## Thoc1 – THO complex subunit 1, Mus musculus [Q8R3N6]

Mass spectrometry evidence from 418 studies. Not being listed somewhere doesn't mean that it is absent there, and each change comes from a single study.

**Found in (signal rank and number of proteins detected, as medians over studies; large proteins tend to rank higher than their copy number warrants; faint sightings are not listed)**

* MH22a cells | rank 450 of 6300 (1 study)
* colon epithelium (Mus musculus with Citrobacter rodentium) | rank 590 of 6300 (1 study)
* ML-1 cells | rank 840 of 7000 (1 study)
* LM3 cells | rank 820 of 5800 (1 study)
* inhibitory forebrain neurons | rank 670 of 3800 (1 study)
* B16-F10 cells | rank 970 of 7400 (1 study)
* Th17 cells | rank 940 of 6000 (1 study)
* lymph node T cells | rank 1100 of 7000 (1 study)
* embryo head | rank 1100 of 7400 (1 study)
* γδT17 cells | rank 1100 of 6100 (1 study)
* somites | rank 1200 of 7500 (1 study)
* anterior presomitic mesoderm | rank 1300 of 7500 (1 study)
* posterior presomitic mesoderm | rank 1300 of 7400 (1 study)
* N9 microglia | rank 1200 of 6300 (1 study)
* T-cell blasts | rank 1000 of 4100 (1 study)
* naive CD4+ T cells | rank 1100 of 4200 (2 studies, 810 to 1400)
* activated B cells | rank 1500 of 7800 (2 studies, 1400 to 1500)
* hepatoma cells | rank 1600 of 8600 (1 study)
* thymus | rank 1600 of 7900 (2 studies, 1200 to 1900)
* pluripotent stem cells | rank 1500 of 7000 (1 study)
* NSC-34 cells | rank 1400 of 6300 (1 study)
* spermatocytes | rank 1500 of 7000 (1 study)
* fibroblasts | rank 1400 of 6400 (2 studies, 1300 to 1600)
* activated CD4+ T cells | rank 1200 of 4600 (2 studies, 1100 to 1300)
* J774A.1 cells | rank 1500 of 5900 (1 study)
* retinal progenitor cells | rank 1300 of 4700 (1 study)
* ovary | rank 1600 of 6900 (2 studies, 1500 to 1700)
* Neuro-2a cells | rank 1600 of 6900 (3 studies, 1600 to 1900)
* T cells | rank 1500 of 6100 (3 studies, 1000 to 1900)
* spleen B cells | rank 1500 of 5900 (2 studies, 1500 to 1600)
* colon epithelial cells | rank 1500 of 5800 (4 studies, 1300 to 1900)
* Th2 cells | rank 1700 of 7200 (2 studies, 890 to 2500)
* neocortex | rank 1400 of 5100 (1 study)
* embryo | rank 1500 of 5700 (1 study)
* preCFU-E bone marrow progenitors | rank 1400 of 4400 (1 study)
* BMA3.1A7 cells | rank 1500 of 5500 (1 study)
* B cells | rank 1600 of 6000 (3 studies, 1100 to 1700)
* forebrain excitatory neurons | rank 1400 of 4700 (1 study)
* glomeruli | rank 2100 of 9700 (1 study)
* blood progenitor cells | rank 1900 of 8300 (1 study)
* preMegE bone marrow progenitors | rank 1400 of 4200 (1 study)
* CD8+ T cells | rank 1700 of 6500 (14 studies, middle half 1600 to 2200)
* cortical astrocytes | rank 1700 of 6500 (1 study)
* Ba/F3 cells | rank 1500 of 4900 (3 studies, 1500 to 1900)
* spleen T cells | rank 1300 of 3300 (1 study)
* neural retina | rank 1700 of 6200 (2 studies, 1500 to 1900)
* microglia | rank 1700 of 6000 (9 studies, middle half 1200 to 2500)
* LLC cells | rank 1600 of 5500 (1 study)
* intestinal crypts | rank 1400 of 3800 (2 studies, 840 to 1900)
* head | rank 1700 of 5800 (1 study)
* C2C12 cells | rank 1700 of 6100 (2 studies, 1500 to 2000)
* activated splenocytes | rank 1600 of 5000 (1 study)
* mIMCD-3 cells | rank 1600 of 5100 (2 studies, 1300 to 1900)
* cytotoxic T cells | rank 1800 of 6600 (5 studies, 1600 to 2400)
* kidney medullary cells | rank 1500 of 4200 (1 study)
* muscle stem cells | rank 1800 of 5900 (2 studies, 1700 to 1900)
* lung fibroblasts | rank 2000 of 7100 (1 study)
* gastruloids | rank 1700 of 5000 (1 study)
* MutuDC cells | rank 1900 of 6400 (1 study)
* astrocytes | rank 2000 of 6800 (2 studies, 1800 to 2200)
* skin fibroblasts | rank 1700 of 5400 (1 study)
* IMG microglial cells | rank 2100 of 7700 (2 studies, 2000 to 2200)
* forebrain | rank 2100 of 7600 (1 study)
* AML12 cells | rank 1500 of 4100 (3 studies, 1200 to 1700)
* immortalized macrophages | rank 1700 of 4900 (1 study)
* intestinal epithelial cells | rank 2100 of 7300 (1 study)
* spermatogonia | rank 1900 of 5900 (2 studies)
* muscle satellite cells | rank 1300 of 2700 (1 study)
* retina | rank 1800 of 5400 (6 studies, 1200 to 2900)
* preosteoclasts | rank 1800 of 5600 (1 study)
* podocytes | rank 1800 of 5500 (2 studies, 1600 to 2000)
* embryonic stem cells | rank 1700 of 5000 (25 studies, middle half 1400 to 2100)
* AML cells | rank 1900 of 5600 (1 study)
* leukemia stem cells | rank 2000 of 6100 (2 studies, 1600 to 2300)
* bone marrow pro/pre-B cells | rank 1600 of 4200 (1 study)
* lung adenocarcinoma cells | rank 1900 of 5500 (1 study)
* spinal cord stem cell cultures | rank 1800 of 4900 (1 study)
* Pfa1 cells | rank 1600 of 4100 (1 study)
* embryonic fibroblasts | rank 2100 of 6400 (19 studies, middle half 1600 to 2500)
* MEF cells | rank 1900 of 5100 (1 study)
* CD4+ T cells | rank 2200 of 7100 (7 studies, 590 to 2900)
* pancreatic epithelial cells | rank 1900 of 5400 (1 study)
* hepatocytes | rank 2300 of 7100 (2 studies, 2200 to 2300)
* RAW264.7 cells (Mus musculus with Streptococcus suis) | rank 1400 of 2800 (1 study)
* immortalized bone marrow-derived macrophages | rank 1800 of 4400 (5 studies, 1600 to 2700)
* BV-2 cells | rank 2100 of 6200 (3 studies, 1600 to 2800)
* kidney glomerulus | rank 2500 of 8800 (1 study)
* B16 cells | rank 2000 of 5600 (1 study)
* pancreatic islets | rank 2300 of 7200 (4 studies, 2000 to 3300)
* cortical neurons | rank 2100 of 5800 (6 studies, 1700 to 2800)
* cardiac outflow tract | rank 2200 of 6200 (1 study)
* glomerular endothelial cells | rank 1700 of 4000 (1 study)
* bone marrow | rank 2400 of 7600 (2 studies, 2300 to 2500)
* round spermatids | rank 2200 of 6100 (2 studies, 1800 to 2600)
* spleen | rank 2300 of 7000 (10 studies, middle half 2100 to 2500)
* induced regulatory T cells | rank 1700 of 3800 (1 study)
* gastric epithelial cells | rank 1900 of 4400 (1 study)
* RAW264.7 cells | rank 2100 of 5300 (3 studies, 1900 to 2200)
* spinal cord macrophages | rank 2600 of 8400 (1 study)
* splenic red pulp macrophages | rank 2300 of 6400 (1 study)
* liver sinusoidal endothelial cells | rank 2300 of 6500 (1 study)
* adipose tissue | rank 2300 of 6500 (1 study)
* liver endothelial cells | rank 1800 of 4100 (1 study)
* primary myoblasts | rank 2000 of 5000 (2 studies, 1300 to 2700)
* spinal cord neural stem cells | rank 2100 of 5400 (1 study)
* blood basophils | rank 1800 of 3700 (1 study)
* natural killer cells | rank 2000 of 4600 (2 studies, 1700 to 2300)
* macrophages | rank 2200 of 5500 (2 studies, 2000 to 2400)
* dentate gyrus granule cell layer | rank 1800 of 3700 (1 study)
* cortical neurons (Mus musculus with West Nile virus) | rank 2100 of 4800 (1 study)
* E0771 cells | rank 2300 of 6000 (1 study)
* mesangial cells | rank 1800 of 3500 (1 study)
* paw skin | rank 2500 of 6900 (2 studies, 1800 to 3300)
* bEnd.3 cells | rank 2200 of 5300 (2 studies, 1600 to 2900)
* lung tumor-derived cells | rank 1400 of 2000 (1 study)
* bone marrow-derived macrophages | rank 2400 of 6200 (8 studies, middle half 2100 to 3000)
* small cell lung cancer cells | rank 2300 of 5700 (1 study)
* blood myeloid cells | rank 2400 of 6000 (1 study)
* cortex | rank 2500 of 6700 (1 study)
* small intestine epithelium | rank 2200 of 4900 (1 study)
* GT1-7 cells | rank 2000 of 4200 (1 study)
* pre-B cells | rank 1700 of 3000 (2 studies, 1300 to 2100)
* testis | rank 2700 of 7200 (5 studies, 2200 to 4200)
* glomerulus | rank 2500 of 6200 (4 studies, 1400 to 2900)
* blastocyst | rank 2100 of 4400 (3 studies, 1400 to 2500)
* colon | rank 3000 of 8800 (3 studies, 2800 to 3500)
* naive CD8+ T cells | rank 2200 of 4700 (2 studies, 2100 to 2300)
* tenocytes | rank 2500 of 6200 (1 study)
* CGR8 cells | rank 2500 of 6000 (1 study)
* neuroblastoma tumor | rank 2900 of 8200 (2 studies, 2800 to 3100)
* cerebral microvessels | rank 1600 of 2300 (1 study)
* calvarial osteoblasts | rank 2300 of 4800 (1 study)
* Hoxb8 progenitor cells | rank 2300 of 4800 (1 study)
* iKras PDAC cells | rank 2400 of 5100 (1 study)
* marginal zone B cells | rank 2300 of 4900 (1 study)
* brain endothelial cells | rank 2300 of 4900 (4 studies, 1800 to 2700)
* splenic marginal zone B cells | rank 2300 of 4900 (1 study)
* Y1 cells | rank 2000 of 3400 (1 study)
* hematopoietic progenitor cells | rank 2800 of 6600 (1 study)
* cortical GFP-negative cells | rank 2200 of 3900 (2 studies, 1900 to 2400)
* neural stem cells | rank 2200 of 4000 (3 studies, 2100 to 2600)
* small intestine | rank 2700 of 6000 (2 studies, 2400 to 3100)
* nucleus pulposus | rank 2300 of 4300 (1 study)
* lung tumor | rank 2500 of 5000 (2 studies, 1800 to 3200)
* peritoneal macrophages | rank 3000 of 6800 (1 study)
* pancreatic cancer organoids | rank 2600 of 5100 (1 study)
* lung | rank 3000 of 6600 (11 studies, middle half 2500 to 3200)
* cancer-associated fibroblasts | rank 2700 of 5500 (1 study)
* cortical cultures (Mus musculus with Human alphaherpesvirus 1) | rank 2300 of 4100 (1 study)
* embryonic cerebral cortex | rank 2900 of 6200 (2 studies, 2300 to 3400)
* osteoclasts | rank 2200 of 3500 (1 study)
* NIH-3T3 cells | rank 2800 of 5700 (5 studies, 1800 to 3200)
* forepaw | rank 2200 of 3500 (1 study)
* cerebellum | rank 3000 of 6600 (5 studies, 2300 to 3400)
* CLU177 cells | rank 2400 of 4100 (1 study)
* aorta | rank 2400 of 4200 (2 studies, 1800 to 3000)
* bone marrow neutrophils | rank 2400 of 4100 (2 studies)
* alveolar type 2 cells | rank 2300 of 3700 (1 study)
* large intestine | rank 3300 of 7300 (1 study)
* ileum | rank 3000 of 6100 (1 study)
* cultured microglia | rank 3200 of 7000 (1 study)
* diaphragm | rank 3000 of 6100 (1 study)
* hippocampal neurons | rank 3300 of 7300 (2 studies)
* jejunum | rank 3400 of 7600 (2 studies, 3400 to 3500)
* peritoneal mast cells | rank 2700 of 4700 (1 study)
* intestinal organoids | rank 2900 of 5300 (2 studies, 2800 to 2900)
* MIN6 cells | rank 3600 of 8300 (1 study)
* stomach | rank 3500 of 7700 (3 studies, 2900 to 3600)
* lung neutrophils | rank 2500 of 4000 (2 studies, 2400 to 2600)
* Paneth cells (Mus musculus with Salmonella enterica) | rank 2700 of 4600 (1 study)
* gonadal white adipocytes | rank 3500 of 7600 (1 study)
* forearm bone | rank 3200 of 6400 (1 study)
* Paneth cells | rank 2800 of 4600 (1 study)
* distal colon | rank 3200 of 6000 (1 study)
* liver | rank 3200 of 5900 (38 studies, middle half 2600 to 3600)
* NCU10K cells | rank 2500 of 3600 (1 study)
* mini-oocytes | rank 3200 of 6000 (1 study)
* colon (Mus musculus with Citrobacter rodentium) | rank 2800 of 4700 (1 study)
* bone marrow monocytes | rank 2700 of 4100 (1 study)
* alveolar macrophages | rank 2600 of 4000 (1 study)
* intestine | rank 3600 of 7600 (3 studies, 1800 to 4000)
* visceral adipose tissue | rank 3900 of 8700 (1 study)
* kidney | rank 3200 of 5900 (15 studies, middle half 2400 to 3700)
* fetal liver HSPCs | rank 2600 of 3800 (1 study)
* subcutaneous adipose tissue | rank 4000 of 8700 (1 study)
* brain | rank 3700 of 7500 (10 studies, middle half 3400 to 4400)
* proximal colon | rank 3300 of 5900 (1 study)
* pelvis | rank 3300 of 6100 (1 study)
* femur | rank 3400 of 6200 (1 study)
* cortical cultures | rank 2800 of 4200 (1 study)
* mast cells | rank 3500 of 6600 (1 study)
* bone marrow inflammatory monocytes | rank 3600 of 6700 (1 study)
* pancreatic cancer cells | rank 3700 of 7100 (1 study)
* heart | rank 3400 of 6000 (5 studies, 2800 to 4100)
* peritoneal exudate cells | rank 3100 of 4700 (1 study)
* skeletal muscle | rank 3900 of 7500 (2 studies, 3800 to 4000)
* brown adipose tissue | rank 3500 of 6100 (3 studies, 3400 to 4000)
* thoracic aorta | rank 4000 of 7900 (1 study)
* gonadal adipose tissue | rank 3700 of 6400 (1 study)
* striatum | rank 4000 of 7700 (2 studies, 3800 to 4300)
* pericytes | rank 3400 of 5000 (1 study)
* subcutaneous white adipose tissue | rank 4100 of 7100 (2 studies, 3500 to 4600)
* sciatic nerve | rank 4200 of 7000 (3 studies, 4100 to 4300)
* hippocampus | rank 4100 of 6800 (7 studies, 2500 to 5000)
* prefrontal cortex | rank 4000 of 6300 (2 studies, 3900 to 4100)
* Hepa 1-6 cells | rank 4400 of 7800 (1 study)
* cerebral cortex | rank 4200 of 6900 (4 studies, 3700 to 4700)
* dorsal root ganglion | rank 4900 of 8800 (2 studies, 4400 to 5500)
* pancreas | rank 4800 of 7400 (2 studies, 4500 to 5000)
* kidney tubules | rank 4500 of 6600 (1 study)
* primary neurons | rank 5400 of 9200 (1 study)
* thalamus | rank 5400 of 8800 (1 study)

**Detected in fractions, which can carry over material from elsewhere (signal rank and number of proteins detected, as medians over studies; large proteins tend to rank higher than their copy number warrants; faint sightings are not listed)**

* T-cell blasts, exosomes | rank 54 of 3500 (1 study)
* T-cell blasts, T-cell immunological synaptosomes | rank 70 of 3300 (1 study)
* liver, pericentric heterochromatin | rank 220 of 2100 (1 study)
* embryonic fibroblasts, chromatin gradient fraction 2 | rank 210 of 1900 (1 study)
* forebrain excitatory neurons, nucleus | rank 230 of 2100 (1 study)
* liver, nucleus | rank 290 of 2800 (1 study)
* pluripotent stem cells, chromatin | rank 470 of 5600 (1 study)
* brain, pericentric heterochromatin | rank 380 of 2800 (1 study)
* embryonic stem cells, nuclear extract | rank 500 of 3200 (2 studies)
* C2C12 cells, nucleus | rank 680 of 5800 (1 study)
* mesothelial cells, membranes | rank 710 of 6000 (1 study)
* embryonic stem cells, acid-extracted histones | rank 340 of 1200 (1 study)
* brain, nucleus | rank 570 of 3100 (1 study)
* pachytene/diplotene/diakinesis spermatocytes, chromatin | rank 500 of 2000 (1 study)
* embryonic stem cells, chromatin | rank 710 of 3500 (5 studies, 370 to 930)
* early differentiated embryonic stem cells, chromatin | rank 870 of 4200 (1 study)
* embryonic stem cells, nucleus | rank 1100 of 4200 (3 studies, 280 to 1100)
* epiblast stem cells, chromatin | rank 1100 of 4000 (1 study)
* bone marrow, membranes | rank 1900 of 8500 (1 study)

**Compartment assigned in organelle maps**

* nucleus | kidney, liver, RAW264.7 cells
* nucleus, non-chromatin | E14TG2a cells

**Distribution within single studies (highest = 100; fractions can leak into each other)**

* blastocyst 100, 8-cell embryo 42, morula 40, 4-cell embryo 23, down to MII oocytes 9
* microglia 100, BV-2 cells 33, cultured microglia 20
* spleen 100, small intestine 97, bone marrow 95, large intestine 70, down to heart 39
* paw skin 100, sciatic nerve 66, dorsal root ganglion 41, dorsal spinal cord 28
* fractions of neural stem cells: nucleus 100, whole 10, cytosol 7
* cerebellum 100, olfactory bulb 80, frontal cortex 54, hippocampus 53, down to tectum 48
* fractions of 4T1 cells: small extracellular vesicles 100, 2800 g pellet 65, large extracellular vesicles 52, blebbisomes 19

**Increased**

* secreted proteins in concentrated culture supernatant of mouse 9091 pancreatic cancer cells; trametinib plus nintedanib (3 days) vs untreated: 1.5x (n=3)
* primary B cells from mouse lymph nodes; activated vs naive: 1.5x (n=3)
* blastocysts from C57BL/6J female x PWK/PhJ male mice, cultured in vitro from 8-cell embryos vs full-grown oocytes of C57BL/6J female mice; blastocyst vs full-grown oocyte: quantified only in Blastocyst (n=2)
* EpCAM+ colonic epithelial cells sorted from distal colon of C57BL/6 mice; wild-type C. rodentium-attached cells (6 dpi) vs uninfected: 1.4x (n=3)
* EpCAM+ colonic epithelial cells sorted from distal colon of C57BL/6 mice; CRM12 C. rodentium-attached cells (6 dpi) vs uninfected: 1.4x (n=3)
* oocyte-like cells (mini-oocytes) induced in culture from mouse embryonic stem cells vs fully grown oocytes collected from ovaries of mice; 4F mini-oocytes (day 21) vs in vivo fully grown oocytes: 8.1x (n=3)
* oocyte-like cells (mini-oocytes) induced in culture from mouse embryonic stem cells vs fully grown oocytes collected from ovaries of mice; 8F mini-oocytes (day 21) vs in vivo fully grown oocytes: 6.7x (n=3)
* primary hepatocytes isolated from liver of adult male C57BL/6NTac mice and 2D-cultured vs liver of adult male C57BL/6NTac mice; 24 h 2D culture of primary hepatocytes vs whole liver: quantified only in Cultured 24 h (n=8)

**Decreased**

* brain of C57BL/6J mice; 4 weeks vs 1 week of age: 2x (n=9)
* brown adipose tissue of adult male C57BL/6J mice; diet-induced obesity (high-fat diet) vs normal chow control: 1.5x (n=6)
* in vitro-differentiated OT-I effector cytotoxic T lymphocytes from mouse splenocytes; actinomycin D vs DMSO in anti-CD3-stimulated cells (4 h): 1.5x (n=4)
* neutrophils differentiated from mouse Hoxb8 cells for 4 days vs mouse Hoxb8 cell-derived progenitors, before differentiation; day 4 neutrophils vs day 0 progenitors, control cells: 1.8x (n=3)
* immortalized bone-marrow-derived macrophages from mice; Pam3CSK4 priming then transfected Kdo2-lipid A vs untreated: 1.7x (n=3)
* immortalized bone-marrow-derived macrophages from mice; Pam3CSK4 priming then transfected lipid IVa vs untreated: 1.7x (n=3)
* mini-gut organoids grown from mouse Lgr5+ intestinal stem cells in Matrigel; differentiated enterocyte-like state (Wnt inhibition with IWP-2) vs crypt-like state (Wnt stimulation with CHIR99021): 1.8x (n=3)
* mini-gut organoids grown in Matrigel from mouse Lgr5+ intestinal stem cells; differentiated (Wnt inhibition, IWP-2) vs crypt-like (Wnt stimulation, CHIR99021): 1.8x (n=3)
* kidney of C57BL/6J mice; 4 weeks vs 1 week of age: 1.8x (n=10)
* liver of C57BL/6J mice; 4 weeks vs 1 week of age: 1.6x (n=10)
* oocytes isolated from mouse ovaries; postnatal day 15 vs day 10: quantified only in P10 (n=6)
* pancreatic islets of female mice; beta-cell Vps41 knockout vs floxed control: 1.8x (n=3)
* spleen of 21-month-old male C57BL/6J mice; young plasma sEV injection vs PBS injection: 2.3x (n=4)

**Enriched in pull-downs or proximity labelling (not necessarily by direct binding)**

* streptavidin pull-downs from mouse embryonic stem cells; ADNP2-Avi-3xFLAG pull-down vs untagged parental control: quantified only in ADNP2 bait, Adnp KO (n=3)
* anti-KLF5 and control IgG immunoprecipitations from mouse E14 embryonic stem cells; KLF5 antibody pull-down vs IgG control: quantified only in ESC KLF5 (n=3)
* streptavidin pull-downs of TurboID-biotinylated proteins from hippocampus-cortex of adult C57BL/6J mice expressing TurboID in neurons after 5 days of biotin in drinking water; BIN1 isoform 1-TurboID vs cytosolic TurboID proximity labeling: 2.4x (n=9)
* co-immunoprecipitations from mouse N2A cells expressing HA-tagged human SFPQ variants or empty vector; wild-type SFPQ pull-down vs empty vector: 2.5x (n=4)
* anti-KLF5 and control IgG immunoprecipitations from mouse trophoblast stem cells; KLF5 antibody pull-down vs IgG control: quantified only in TSC KLF5 (n=3)

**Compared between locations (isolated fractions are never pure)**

* Mus musculus; brain capillary fraction vs whole brain lysate: 2.5x higher (n=4)
* Mus musculus; isolated brain endothelial cells vs full brain tissue: 28x higher (n=4)
* Mus musculus; cerebellum vs frontal cortex: 1.7x higher (n=8)
* Mus musculus; dentate gyrus granule cells vs CA pyramidal cells: 4.2x higher (n=2)
* fractions of E14 mouse embryonic stem cells; nuclear extract vs cytosolic fraction: 6.8x higher (n=2)
* Mus musculus; villi vs crypts, both pair-fed: 1.6x lower (n=7)
* Mus musculus nuclear extract; kidney vs liver, ZT4: 2.5x lower (n=3)
* Mus musculus nuclear extract; kidney vs liver, ZT7: 1.6x lower (n=3)
* Mus musculus nuclear extract; lung vs liver, ZT7: 2.6x lower (n=3)
* mouse neural stem cells; nucleus vs whole cell input: 9.7x higher (n=4)
* mouse neural stem cells; nucleus vs cytosol: 14x higher (n=4)
* Mus musculus; podocytes vs endothelial cells: 1.5x lower (n=5)
* Mus musculus T-cell blasts; TIS vs parental cell lysate: 37x higher (n=3)
* Mus musculus T-cell blasts; exosomes vs parental cell lysate: 290x higher (n=3)
* Mus musculus T-cell blasts; TIS vs parental cell lysate: 28x higher (n=3)
* Mus musculus T-cell blasts; exosomes vs parental cell lysate: 34x higher (n=3)

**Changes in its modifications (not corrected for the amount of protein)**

* S2 phosphorylation (Q8R3N6): mouse embryonic stem cells grown in SILAC medium; cisplatin (5 µM, 4 h) vs untreated: 1.8x higher (n=6)
* S2 phosphorylation (Q8R3N6): mouse embryonic stem cells grown in SILAC medium; etoposide (0.5 µM, 4 h) vs untreated: 2.3x lower (n=2)
* S560 phosphorylation (Q8R3N6): mouse Ba/F3 pro-B cells expressing JAK2; JAK2 V617F vs wild-type JAK2, both untreated: 1.6x lower (n=4)
* S560 phosphorylation (Q8R3N6): mouse Ba/F3 cells expressing FLT3-ITD with the insertion in the juxtamembrane domain; quizartinib (24 h) vs untreated: 1.7x higher (n=4)
* S560 phosphorylation (Q8R3N6): mouse NMuMG mammary epithelial cells stably expressing the indicated construct; Fgfr2 lacking exon 18 overexpression vs GFP: quantified only in GFP control (n=4)